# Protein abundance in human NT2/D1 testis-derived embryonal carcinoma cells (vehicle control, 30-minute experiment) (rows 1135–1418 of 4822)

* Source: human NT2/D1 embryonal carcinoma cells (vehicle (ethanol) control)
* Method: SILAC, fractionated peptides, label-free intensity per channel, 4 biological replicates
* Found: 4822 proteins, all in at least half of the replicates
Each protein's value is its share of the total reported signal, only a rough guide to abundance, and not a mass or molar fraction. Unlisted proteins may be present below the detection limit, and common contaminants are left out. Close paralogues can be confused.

| rank | gene | accession | protein | amount (ppm) |
| --- | --- | --- | --- | --- |
| 1135 | RNF213 | Q63HN8 | E3 ubiquitin-protein ligase RNF213 | 110 |
| 1136 | DFFA | O00273 | DNA fragmentation factor subunit alpha | 110 |
| 1137 | KCTD20 | Q7Z5Y7 | BTB/POZ domain-containing protein KCTD20 | 110 |
| 1138 | RRP12 | Q5JTH9 | RRP12-like protein | 110 |
| 1139 | EML4 | Q9HC35 | Echinoderm microtubule-associated protein-like 4 | 110 |
| 1140 | NUBP2 | Q9Y5Y2 | Cytosolic Fe-S cluster assembly factor NUBP2 | 110 |
| 1141 | GDI1 | P31150 | Rab GDP dissociation inhibitor alpha | 110 |
| 1142 | DDT/DDTL | P30046 | D-dopachrome decarboxylase | 110 |
| 1143 | CCDC124 | Q96CT7 | Coiled-coil domain-containing protein 124 | 110 |
| 1144 | R3HCC1L | Q7Z5L2 | Coiled-coil domain-containing protein R3HCC1L | 110 |
| 1145 | TIAL1 | Q01085 | Nucleolysin TIAR | 110 |
| 1146 | DYNC1I2 | Q13409 | Cytoplasmic dynein 1 intermediate chain 2 | 110 |
| 1147 | SEC23B | Q15437 | Protein transport protein Sec23B | 110 |
| 1148 | Q8N7P7 | Q8N7P7 | Uncharacterized protein FLJ40521 | 110 |
| 1149 | TCOF1 | Q13428 | Treacle protein | 110 |
| 1150 | MDK | P21741 | Midkine | 110 |
| 1151 | POGZ | Q7Z3K3 | Pogo transposable element with ZNF domain | 110 |
| 1152 | HNRNPLL | Q8WVV9 | Heterogeneous nuclear ribonucleoprotein L-like | 110 |
| 1153 | TM9SF2 | Q99805 | Transmembrane 9 superfamily member 2 | 110 |
| 1154 | NCDN | Q9UBB6 | Neurochondrin | 110 |
| 1155 | NAGK | Q9UJ70 | N-acetyl-D-glucosamine kinase | 110 |
| 1156 | MYO1B | O43795 | Unconventional myosin-Ib | 110 |
| 1157 | SRI | P30626 | Sorcin | 110 |
| 1158 | SNX12 | Q9UMY4 | Sorting nexin-12 | 110 |
| 1159 | SORD | Q00796 | Sorbitol dehydrogenase | 110 |
| 1160 | EWSR1 | Q01844 | RNA-binding protein EWS | 110 |
| 1161 | ARPC3 | O15145 | Actin-related protein 2/3 complex subunit 3 | 110 |
| 1162 | SNX5 | Q9Y5X3 | Sorting nexin-5 | 110 |
| 1163 | TBCB | Q99426 | Tubulin-folding cofactor B | 110 |
| 1164 | PPP1R12A | O14974 | Protein phosphatase 1 regulatory subunit 12A | 110 |
| 1165 | NTPCR | Q9BSD7 | Cancer-related nucleoside-triphosphatase | 110 |
| 1166 | UMPS | P11172 | Uridine 5'-monophosphate synthase | 110 |
| 1167 | GLUL | P15104 | Glutamine synthetase | 110 |
| 1168 | UBTF | P17480 | Nucleolar transcription factor 1 | 100 |
| 1169 | LSM2 | Q9Y333 | U6 snRNA-associated Sm-like protein LSm2 | 100 |
| 1170 | HECTD1 | Q9ULT8 | E3 ubiquitin-protein ligase HECTD1 | 100 |
| 1171 | RALA | P11233 | Ras-related protein Ral-A | 100 |
| 1172 | GORASP2 | Q9H8Y8 | Golgi reassembly-stacking protein 2 | 100 |
| 1173 | SEC61A1 | P61619 | Protein transport protein Sec61 subunit alpha isoform 1 | 100 |
| 1174 | TMEM109/CEP44/ANKRD20A4P | Q9BVC6 | Voltage-gated monoatomic cation channel TMEM109 | 100 |
| 1175 | LBR | Q14739 | Delta(14)-sterol reductase LBR | 100 |
| 1176 | PEX19 | P40855 | Peroxisomal biogenesis factor 19 | 100 |
| 1177 | NRAS | P01111 | GTPase NRas | 100 |
| 1178 | ZMYM3 | Q14202 | Zinc finger MYM-type protein 3 | 100 |
| 1179 | IDI1 | Q13907 | Isopentenyl-diphosphate Delta-isomerase 1 | 100 |
| 1180 | WDR77 | Q9BQA1 | Methylosome protein WDR77 | 100 |
| 1181 | TMED9 | Q9BVK6 | Transmembrane emp24 domain-containing protein 9 | 100 |
| 1182 | ENSA | O43768 | Alpha-endosulfine | 100 |
| 1183 | POLR2A | P24928 | DNA-directed RNA polymerase II subunit RPB1 | 100 |
| 1184 | DENR | O43583 | Density-regulated protein | 100 |
| 1185 | SKIC8 | Q9GZS3 | Superkiller complex protein 8 | 100 |
| 1186 | CDC73 | Q6P1J9 | Parafibromin | 100 |
| 1187 | SNX6 | Q9UNH7 | Sorting nexin-6 | 100 |
| 1188 | SUMO1 | P63165 | Small ubiquitin-related modifier 1 | 100 |
| 1189 | DHCR7 | Q9UBM7 | 7-dehydrocholesterol reductase | 100 |
| 1190 | NAXE | Q8NCW5 | NAD(P)H-hydrate epimerase | 100 |
| 1191 | LRPAP1 | P30533 | Alpha-2-macroglobulin receptor-associated protein | 100 |
| 1192 | HSPA14 | Q0VDF9 | Heat shock 70 kDa protein 14 | 100 |
| 1193 | PPP1CB | P62140 | Serine/threonine-protein phosphatase PP1-beta catalytic subunit | 100 |
| 1194 | EDF1 | O60869 | Endothelial differentiation-related factor 1 | 100 |
| 1195 | KPNA3 | O00505 | Importin subunit alpha-4 | 100 |
| 1196 | RAB14 | P61106 | Ras-related protein Rab-14 | 100 |
| 1197 | SF3B6 | Q9Y3B4 | Splicing factor 3B subunit 6 | 100 |
| 1198 | LSM14A | Q8ND56 | Protein LSM14 homolog A | 100 |
| 1199 | TTC4 | O95801 | Tetratricopeptide repeat protein 4 | 100 |
| 1200 | SNU13 | P55769 | NHP2-like protein 1 | 100 |
| 1201 | RABIF/DMKN | P47224 | Guanine nucleotide exchange factor MSS4 | 100 |
| 1202 | SCP2 | P22307 | Sterol carrier protein 2 | 99 |
| 1203 | PUM3 | Q15397 | Pumilio homolog 3 | 99 |
| 1204 | LRP1 | Q07954 | Prolow-density lipoprotein receptor-related protein 1 | 99 |
| 1205 | MARCKS | P29966 | Myristoylated alanine-rich C-kinase substrate | 99 |
| 1206 | RNPS1 | Q15287 | RNA-binding protein with serine-rich domain 1 | 99 |
| 1207 | TOMM70 | O94826 | Mitochondrial import receptor subunit TOM70 | 99 |
| 1208 | NDUFA4 | O00483 | Cytochrome c oxidase subunit NDUFA4 | 99 |
| 1209 | CEBPZ | Q03701 | CCAAT/enhancer-binding protein zeta | 99 |
| 1210 | CORO7 | P57737 | Coronin-7 | 98 |
| 1211 | PYM1 | Q9BRP8 | Partner of Y14 and mago | 98 |
| 1212 | RRP9 | O43818 | U3 small nucleolar RNA-interacting protein 2 | 98 |
| 1213 | DR1 | Q01658 | Protein Dr1 | 98 |
| 1214 | MAP1S | Q66K74 | Microtubule-associated protein 1S | 98 |
| 1215 | CHMP4B | Q9H444 | Charged multivesicular body protein 4b | 97 |
| 1216 | UCHL5 | Q9Y5K5 | Ubiquitin carboxyl-terminal hydrolase isozyme L5 | 97 |
| 1217 | ELAC2 | Q9BQ52 | Zinc phosphodiesterase ELAC protein 2 | 97 |
| 1218 | EDC3 | Q96F86 | Enhancer of mRNA-decapping protein 3 | 97 |
| 1219 | ADD2 | P35612 | Beta-adducin | 97 |
| 1220 | DNAJC2 | Q99543 | DnaJ homolog subfamily C member 2 | 97 |
| 1221 | COPZ1 | P61923 | Coatomer subunit zeta-1 | 97 |
| 1222 | RAB13 | P51153 | Ras-related protein Rab-13 | 96 |
| 1223 | USP11 | P51784 | Ubiquitin carboxyl-terminal hydrolase 11 | 96 |
| 1224 | PRKRA | O75569 | Interferon-inducible double-stranded RNA-dependent protein kinase activator A | 96 |
| 1225 | UBE2E1 | P51965 | Ubiquitin-conjugating enzyme E2 E1 | 96 |
| 1226 | RPRD1B | Q9NQG5 | Regulation of nuclear pre-mRNA domain-containing protein 1B | 96 |
| 1227 | ARRB1 | P49407 | Beta-arrestin-1 | 96 |
| 1228 | ELOB | Q15370 | Elongin-B | 96 |
| 1229 | RAB3GAP2 | Q9H2M9 | Rab3 GTPase-activating protein non-catalytic subunit | 95 |
| 1230 | SPDYE3/NBPF10 | A6NKU9 | Speedy protein E3 | 95 |
| 1231 | TBCD | Q9BTW9 | Tubulin-specific chaperone D | 95 |
| 1232 | PDS5A | Q29RF7 | Sister chromatid cohesion protein PDS5 homolog A | 95 |
| 1233 | SIN3A | Q96ST3 | Paired amphipathic helix protein Sin3a | 95 |
| 1234 | SBDS | Q9Y3A5 | Ribosome maturation protein SBDS | 95 |
| 1235 | RAP2C | Q9Y3L5 | Ras-related protein Rap-2c | 95 |
| 1236 | CUL1 | Q13616 | Cullin-1 | 95 |
| 1237 | CCDC6 | Q16204 | Coiled-coil domain-containing protein 6 | 95 |
| 1238 | FERMT2 | Q96AC1 | Fermitin family homolog 2 | 94 |
| 1239 | CD300A | Q9UGN4 | CMRF35-like molecule 8 | 94 |
| 1240 | CTBP2 | P56545 | C-terminal-binding protein 2 | 94 |
| 1241 | TRMT1L | Q7Z2T5 | tRNA (guanine(27)-N(2))-dimethyltransferase | 94 |
| 1242 | PSPH | P78330 | Phosphoserine phosphatase | 94 |
| 1243 | NUP62 | P37198 | Nuclear pore glycoprotein p62 | 94 |
| 1244 | NHERF1 | O14745 | Na(+)/H(+) exchange regulatory cofactor NHE-RF1 | 94 |
| 1245 | ESD | P10768 | S-formylglutathione hydrolase | 93 |
| 1246 | TPP1 | O14773 | Tripeptidyl-peptidase 1 | 93 |
| 1247 | CRYZ | Q08257 | Quinone oxidoreductase | 93 |
| 1248 | SNX2 | O60749 | Sorting nexin-2 | 93 |
| 1249 | DCTPP1 | Q9H773 | dCTP pyrophosphatase 1 | 93 |
| 1250 | CZIB | Q9NWV4 | CXXC motif containing zinc binding protein | 93 |
| 1251 | NQO2 | P16083 | Ribosyldihydronicotinamide dehydrogenase [quinone] | 93 |
| 1252 | TUBG1/TUBG2 | P23258 | Tubulin gamma-1 chain | 93 |
| 1253 | TECR | Q9NZ01 | Very-long-chain enoyl-CoA reductase | 93 |
| 1254 | IDE | P14735 | Insulin-degrading enzyme | 93 |
| 1255 | QDPR | P09417 | Dihydropteridine reductase | 93 |
| 1256 | CROCC | Q5TZA2 | Rootletin | 92 |
| 1257 | H1-10 | Q92522 | Histone H1.10 | 92 |
| 1258 | SF3B5 | Q9BWJ5 | Splicing factor 3B subunit 5 | 92 |
| 1259 | NACC1 | Q96RE7 | Nucleus accumbens-associated protein 1 | 92 |
| 1260 | SNRPG/SNRPGP15 | P62308 | Small nuclear ribonucleoprotein G | 92 |
| 1261 | OGA | O60502 | Protein O-GlcNAcase | 92 |
| 1262 | CLASP1 | Q7Z460 | CLIP-associating protein 1 | 92 |
| 1263 | POLD1 | P28340 | DNA polymerase delta catalytic subunit | 91 |
| 1264 | COX6B1 | P14854 | Cytochrome c oxidase subunit 6B1 | 91 |
| 1265 | SRP9 | P49458 | Signal recognition particle 9 kDa protein | 91 |
| 1266 | TRIM33 | Q9UPN9 | E3 ubiquitin-protein ligase TRIM33 | 91 |
| 1267 | COA7 | Q96BR5 | Cytochrome c oxidase assembly factor 7 | 91 |
| 1268 | OGT | O15294 | UDP-N-acetylglucosamine--peptide N-acetylglucosaminyltransferase 110 kDa subunit | 91 |
| 1269 | TMED10 | P49755 | Transmembrane emp24 domain-containing protein 10 | 90 |
| 1270 | ANXA7 | P20073 | Annexin A7 | 90 |
| 1271 | CPSF3 | Q9UKF6 | Cleavage and polyadenylation specificity factor subunit 3 | 90 |
| 1272 | PRPF3 | O43395 | U4/U6 small nuclear ribonucleoprotein Prp3 | 90 |
| 1273 | SCAMP3 | O14828 | Secretory carrier-associated membrane protein 3 | 90 |
| 1274 | KIF4A | O95239 | Chromosome-associated kinesin KIF4A | 90 |
| 1275 | TMX2 | Q9Y320 | Thioredoxin-related transmembrane protein 2 | 90 |
| 1276 | ANKRD35 | Q8N283 | Ankyrin repeat domain-containing protein 35 | 90 |
| 1277 | IST1 | P53990 | IST1 homolog | 90 |
| 1278 | CLINT1 | Q14677 | Clathrin interactor 1 | 90 |
| 1279 | LTBP4/BAIAP3 | Q8N2S1 | Latent-transforming growth factor beta-binding protein 4 | 89 |
| 1280 | HIPK1 | Q86Z02 | Homeodomain-interacting protein kinase 1 | 89 |
| 1281 | IQGAP2 | Q13576 | Ras GTPase-activating-like protein IQGAP2 | 89 |
| 1282 | GRWD1 | Q9BQ67 | Glutamate-rich WD repeat-containing protein 1 | 89 |
| 1283 | HNRNPUL2 | Q1KMD3 | Heterogeneous nuclear ribonucleoprotein U-like protein 2 | 89 |
| 1284 | METAP2 | P50579 | Methionine aminopeptidase 2 | 89 |
| 1285 | TFCP2 | Q12800 | Alpha-globin transcription factor CP2 | 89 |
| 1286 | CSTF1 | Q05048 | Cleavage stimulation factor subunit 1 | 89 |
| 1287 | GIGYF2 | Q6Y7W6 | GRB10-interacting GYF protein 2 | 88 |
| 1288 | NVL | O15381 | Nuclear valosin-containing protein-like | 88 |
| 1289 | PITPNB | P48739 | Phosphatidylinositol transfer protein beta isoform | 88 |
| 1290 | ARMT1 | Q9H993 | Damage-control phosphatase ARMT1 | 88 |
| 1291 | FAM118B | Q9BPY3 | Protein FAM118B | 88 |
| 1292 | TOP2B | Q02880 | DNA topoisomerase 2-beta | 87 |
| 1293 | APP | P05067 | Amyloid-beta precursor protein | 87 |
| 1294 | TIA1 | P31483 | Cytotoxic granule associated RNA binding protein TIA1 | 87 |
| 1295 | TFG | Q92734 | Protein TFG | 87 |
| 1296 | FLOT2 | Q14254 | Flotillin-2 | 87 |
| 1297 | SLC25A6 | P12236 | ADP/ATP translocase 3 | 87 |
| 1298 | CKS1B | P61024 | Cyclin-dependent kinases regulatory subunit 1 | 87 |
| 1299 | PALM2AKAP2 | Q9Y2D5 | PALM2-AKAP2 fusion protein | 87 |
| 1300 | PALS2 | Q9NZW5 | Protein PALS2 | 87 |
| 1301 | TMEM43 | Q9BTV4 | Transmembrane protein 43 | 87 |
| 1302 | GALNT2 | Q10471 | Polypeptide N-acetylgalactosaminyltransferase 2 | 86 |
| 1303 | TBL3 | Q12788 | Transducin beta-like protein 3 | 86 |
| 1304 | TSPAN6 | O43657 | Tetraspanin-6 | 86 |
| 1305 | SNRPE | P62304 | Small nuclear ribonucleoprotein E | 86 |
| 1306 | CLCN7/PSKH1 | P51798 | H(+)/Cl(-) exchange transporter 7 | 86 |
| 1307 | GLOD4 | Q9HC38 | Glyoxalase domain-containing protein 4 | 86 |
| 1308 | WDR18 | Q9BV38 | WD repeat-containing protein 18 | 86 |
| 1309 | MTA1 | Q13330 | Metastasis-associated protein MTA1 | 86 |
| 1310 | TRIM16 | O95361 | Tripartite motif-containing protein 16 | 86 |
| 1311 | RRM2 | P31350 | Ribonucleoside-diphosphate reductase subunit M2 | 85 |
| 1312 | MCTS1 | Q9ULC4 | Malignant T-cell-amplified sequence 1 | 85 |
| 1313 | PGM2 | Q96G03 | Phosphopentomutase | 85 |
| 1314 | BAG2 | O95816 | BAG family molecular chaperone regulator 2 | 84 |
| 1315 | PEA15 | Q15121 | Astrocytic phosphoprotein PEA-15 | 84 |
| 1316 | GOLM1 | Q8NBJ4 | Golgi membrane protein 1 | 84 |
| 1317 | FLII | Q13045 | Protein flightless-1 homolog | 84 |
| 1318 | BAZ1B | Q9UIG0 | Tyrosine-protein kinase BAZ1B | 84 |
| 1319 | GTF3C4 | Q9UKN8 | General transcription factor 3C polypeptide 4 | 84 |
| 1320 | TEX10 | Q9NXF1 | Testis-expressed protein 10 | 84 |
| 1321 | KLC1 | Q07866 | Kinesin light chain 1 | 83 |
| 1322 | SH3BGRL3 | Q9H299 | SH3 domain-binding glutamic acid-rich-like protein 3 | 83 |
| 1323 | EPB41 | P11171 | Protein 4.1 | 83 |
| 1324 | EMD | P50402 | Emerin | 83 |
| 1325 | ENOPH1 | Q9UHY7 | Enolase-phosphatase E1 | 83 |
| 1326 | GEMIN5 | Q8TEQ6 | Gem-associated protein 5 | 83 |
| 1327 | SPTLC1 | O15269 | Serine palmitoyltransferase 1 | 83 |
| 1328 | PCNP | Q8WW12 | PEST proteolytic signal-containing nuclear protein | 83 |
| 1329 | SEC63 | Q9UGP8 | Translocation protein SEC63 homolog | 83 |
| 1330 | PSMD5 | Q16401 | 26S proteasome non-ATPase regulatory subunit 5 | 83 |
| 1331 | PMPCB | O75439 | Mitochondrial-processing peptidase subunit beta | 83 |
| 1332 | ARHGEF2 | Q92974 | Rho guanine nucleotide exchange factor 2 | 82 |
| 1333 | OGFOD1 | Q8N543 | Prolyl 3-hydroxylase OGFOD1 | 82 |
| 1334 | CCDC116 | Q8IYX3 | Coiled-coil domain-containing protein 116 | 82 |
| 1335 | AP2M1 | Q96CW1 | AP-2 complex subunit mu | 82 |
| 1336 | LUC7L | Q9NQ29 | Putative RNA-binding protein Luc7-like 1 | 82 |
| 1337 | ZNF638 | Q14966 | Zinc finger protein 638 | 82 |
| 1338 | POLR1A | O95602 | DNA-directed RNA polymerase I subunit RPA1 | 82 |
| 1339 | VBP1 | P61758 | Prefoldin subunit 3 | 82 |
| 1340 | ETFB | P38117 | Electron transfer flavoprotein subunit beta | 82 |
| 1341 | NIT2 | Q9NQR4 | Omega-amidase NIT2 | 82 |
| 1342 | MRFAP1 | Q9Y605 | MORF4 family-associated protein 1 | 82 |
| 1343 | TMOD3 | Q9NYL9 | Tropomodulin-3 | 82 |
| 1344 | AKAP12 | Q02952 | A-kinase anchor protein 12 | 81 |
| 1345 | NOC2L | Q9Y3T9 | Nucleolar complex protein 2 homolog | 81 |
| 1346 | CPSF7 | Q8N684 | Cleavage and polyadenylation specificity factor subunit 7 | 81 |
| 1347 | STRBP | Q96SI9 | Spermatid perinuclear RNA-binding protein | 81 |
| 1348 | SMARCE1 | Q969G3 | SWI/SNF-related matrix-associated actin-dependent regulator of chromatin subfamily E member 1 | 81 |
| 1349 | PDCL3 | Q9H2J4 | Phosducin-like protein 3 | 81 |
| 1350 | KATNAL2 | Q8IYT4 | Katanin p60 ATPase-containing subunit A-like 2 | 81 |
| 1351 | SDCBP | O00560 | Syntenin-1 | 81 |
| 1352 | AP3B1 | O00203 | AP-3 complex subunit beta-1 | 81 |
| 1353 | HEXB | P07686 | Beta-hexosaminidase subunit beta | 81 |
| 1354 | NUP107 | P57740 | Nuclear pore complex protein Nup107 | 80 |
| 1355 | TSR1 | Q2NL82 | Pre-rRNA-processing protein TSR1 homolog | 80 |
| 1356 | UBXN7 | O94888 | UBX domain-containing protein 7 | 80 |
| 1357 | LPCAT1 | Q8NF37 | Lysophosphatidylcholine acyltransferase 1 | 80 |
| 1358 | PUM1 | Q14671 | Pumilio homolog 1 | 80 |
| 1359 | SEC61B | P60468 | Protein transport protein Sec61 subunit beta | 80 |
| 1360 | UBE4B | O95155 | Ubiquitin conjugation factor E4 B | 80 |
| 1361 | DNAJB6 | O75190 | DnaJ homolog subfamily B member 6 | 80 |
| 1362 | MPST | P25325 | 3-mercaptopyruvate sulfurtransferase | 80 |
| 1363 | NIBAN2 | Q96TA1 | Protein Niban 2 | 80 |
| 1364 | SUGP2 | Q8IX01 | SURP and G-patch domain-containing protein 2 | 80 |
| 1365 | RFC2 | P35250 | Replication factor C subunit 2 | 80 |
| 1366 | DNAJC9 | Q8WXX5 | DnaJ homolog subfamily C member 9 | 80 |
| 1367 | MRE11 | P49959 | Double-strand break repair protein MRE11 | 80 |
| 1368 | METTL13 | Q8N6R0 | eEF1A lysine and N-terminal methyltransferase | 79 |
| 1369 | CSNK2B | P67870 | Casein kinase II subunit beta | 79 |
| 1370 | GMFB | P60983 | Glia maturation factor beta | 79 |
| 1371 | DSG2 | Q14126 | Desmoglein-2 | 79 |
| 1372 | DNAJC10 | Q8IXB1 | DnaJ homolog subfamily C member 10 | 79 |
| 1373 | UBFD1 | O14562 | Ubiquitin domain-containing protein UBFD1 | 79 |
| 1374 | PPP4C | P60510 | Serine/threonine-protein phosphatase 4 catalytic subunit | 79 |
| 1375 | ABRACL | Q9P1F3 | Costars family protein ABRACL | 79 |
| 1376 | HTR4 | Q13639 | 5-hydroxytryptamine receptor 4 | 79 |
| 1377 | PRPSAP2 | O60256 | Phosphoribosyl pyrophosphate synthase-associated protein 2 | 79 |
| 1378 | THUMPD1 | Q9NXG2 | THUMP domain-containing protein 1 | 78 |
| 1379 | ZNF76/CD209 | P36508 | Zinc finger protein 76 | 78 |
| 1380 | COL22A1 | Q8NFW1 | Collagen alpha-1(XXII) chain | 78 |
| 1381 | SRP14 | P37108 | Signal recognition particle 14 kDa protein | 78 |
| 1382 | P3H3 | Q8IVL6 | Prolyl 3-hydroxylase 3 | 78 |
| 1383 | TBC1D15 | Q8TC07 | TBC1 domain family member 15 | 78 |
| 1384 | PIMREG | Q9BSJ6 | Protein PIMREG | 78 |
| 1385 | KDM3B | Q7LBC6 | Lysine-specific demethylase 3B | 78 |
| 1386 | CSTF2 | P33240 | Cleavage stimulation factor subunit 2 | 78 |
| 1387 | SAFB | Q15424 | Scaffold attachment factor B1 | 77 |
| 1388 | TMX1 | Q9H3N1 | Thioredoxin-related transmembrane protein 1 | 77 |
| 1389 | VAC14 | Q08AM6 | Protein VAC14 homolog | 77 |
| 1390 | SNX27 | Q96L92 | Sorting nexin-27 | 77 |
| 1391 | OCIAD2 | Q56VL3 | OCIA domain-containing protein 2 | 77 |
| 1392 | RSF1 | Q96T23 | Remodeling and spacing factor 1 | 76 |
| 1393 | NUP160 | Q12769 | Nuclear pore complex protein Nup160 | 76 |
| 1394 | PWP1 | Q13610 | Periodic tryptophan protein 1 homolog | 76 |
| 1395 | AP2A2 | O94973 | AP-2 complex subunit alpha-2 | 76 |
| 1396 | UBE2M | P61081 | NEDD8-conjugating enzyme Ubc12 | 76 |
| 1397 | PLD3 | Q8IV08 | 5'-3' exonuclease PLD3 | 76 |
| 1398 | CIRBP | Q14011 | Cold-inducible RNA-binding protein | 76 |
| 1399 | TADA2B | Q86TJ2 | Transcriptional adapter 2-beta | 76 |
| 1400 | PDXDC1 | Q6P996 | Pyridoxal-dependent decarboxylase domain-containing protein 1 | 76 |
| 1401 | PYCARD | Q9ULZ3 | Apoptosis-associated speck-like protein containing a CARD | 76 |
| 1402 | LSM8 | O95777 | U6 snRNA-associated Sm-like protein LSm8 | 75 |
| 1403 | TXLNG | Q9NUQ3 | Gamma-taxilin | 75 |
| 1404 | ATG3 | Q9NT62 | Ubiquitin-like-conjugating enzyme ATG3 | 75 |
| 1405 | SPARC | P09486 | SPARC | 75 |
| 1406 | BLVRA | P53004 | Biliverdin reductase A | 74 |
| 1407 | ZRANB2 | O95218 | Zinc finger Ran-binding domain-containing protein 2 | 74 |
| 1408 | MORF4L1 | Q9UBU8 | Mortality factor 4-like protein 1 | 74 |
| 1409 | TRIP12 | Q14669 | E3 ubiquitin-protein ligase TRIP12 | 74 |
| 1410 | METAP1 | P53582 | Methionine aminopeptidase 1 | 74 |
| 1411 | BANF1 | O75531 | Barrier-to-autointegration factor | 74 |
| 1412 | USP24 | Q9UPU5 | Ubiquitin carboxyl-terminal hydrolase 24 | 74 |
| 1413 | UBA6 | A0AVT1 | Ubiquitin-like modifier-activating enzyme 6 | 74 |
| 1414 | ANLN | Q9NQW6 | Anillin | 74 |
| 1415 | CELF1 | Q92879 | CUGBP Elav-like family member 1 | 74 |
| 1416 | GTPBP1 | O00178 | GTP-binding protein 1 | 74 |
| 1417 | ABCF3 | Q9NUQ8 | ATP-binding cassette sub-family F member 3 | 74 |
| 1418 | LIG3 | P49916 | DNA ligase 3 | 73 |